**T25B9.9 (6-phosphogluconate dehydrogenase, decarboxylating), Caenorhabditis elegans**

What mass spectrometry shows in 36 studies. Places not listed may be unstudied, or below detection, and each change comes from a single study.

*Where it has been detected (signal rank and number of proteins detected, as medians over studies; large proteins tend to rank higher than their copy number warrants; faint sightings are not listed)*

dauer larva	rank 120 of 3100 (1 study)
whole animal	rank 300 of 4300 (5 studies, 250 to 400)
larva	rank 270 of 3300 (1 study)
whole body	rank 350 of 4900 (10 studies, middle half 240 to 460)
gravid adult	rank 310 of 3400 (1 study)
gonad	rank 270 of 2500 (1 study)
L4 larva	rank 400 of 3800 (2 studies, 300 to 510)
young adult	rank 360 of 3000 (4 studies, 340 to 880)
whole organism	rank 420 of 3800 (7 studies, 200 to 800)
intestine	rank 400 of 2100 (1 study)
embryo	rank 440 of 1900 (1 study)
adult worm	rank 560 of 2100 (1 study)
whole worm	rank 520 of 1400 (1 study)
germline	rank 490 of 720 (1 study)

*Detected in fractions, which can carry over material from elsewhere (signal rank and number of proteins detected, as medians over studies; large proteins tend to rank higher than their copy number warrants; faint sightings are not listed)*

whole-animal lysate, soluble fraction	rank 200 of 4000 (1 study)
whole-animal lysate, insoluble fraction	rank 220 of 2700 (1 study)
whole animal, insoluble fraction	rank 300 of 3900 (1 study)
whole animal, polysomes	rank 650 of 2900 (1 study)
L4 larva, mitochondria	rank 1300 of 5900 (1 study)

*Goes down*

single whole adult Caenorhabditis elegans worms | adult day 10 vs adult day 5 | 1.8x (n=10)
whole daf-2(e1370) mutant Caenorhabditis elegans larvae | L3 larvae (exiting dauer) vs dauer larvae | 2.2x (n=3)
insoluble protein aggregates from Caenorhabditis elegans | day 6 vs day 0, wild type | 1.9x (n=3)
whole adult C. elegans worms | day 15 vs day 1 of adulthood, wild type | 1.6x (n=4)
whole adult Caenorhabditis elegans worms fed E. coli HT115 | adult day 12 vs adult day 2, both control RNAi | 1.5x (n=5)
whole 4-day-old adult Caenorhabditis elegans EG1285 unc-47p::GFP GABAergic reporter worms | 200 µg/mL silica nanoparticles vs water mock control | 2x (n=6)

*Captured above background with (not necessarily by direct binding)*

immunoprecipitates from wild-type Caenorhabditis elegans at day 5 of adulthood | anti-Lys48-linked polyubiquitin IP vs anti-FLAG control IP | quantified only in K48 polyUb IP (n=3)
TurboID proximity-labelling pull-downs from adult Caenorhabditis elegans | TurboID::PRG-1 pull-down vs TurboID::PIE-1 3'UTR control | 2.4x (n=3)
TurboID proximity-labelling pull-downs from adult Caenorhabditis elegans | TurboID::NPP-14 pull-down vs TurboID::PIE-1 3'UTR control | 3.9x (n=3)